Bos taurus EEFSEC (EEFSEC protein) [A3KN48]

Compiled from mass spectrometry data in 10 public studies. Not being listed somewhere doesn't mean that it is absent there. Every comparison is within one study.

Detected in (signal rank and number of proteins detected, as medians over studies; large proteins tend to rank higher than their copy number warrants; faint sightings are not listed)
- anterior pituitary — #1400 of 3800 (1 study)
- arcuate nucleus — #1500 of 4300 (1 study)
- granulosa cells — #1700 of 4100 (1 study)
- endometrial epithelial cells — #1100 of 1700 (1 study)
- sperm — #1500 of 2500 (1 study)
- rumen epithelium — #1700 of 3000 (1 study)
- testis — #2100 of 4400 (1 study)
- kidney — #2500 of 5200 (1 study)
- MDBK cells — #2200 of 3100 (1 study)
- myoblasts — #2800 of 4800 (1 study)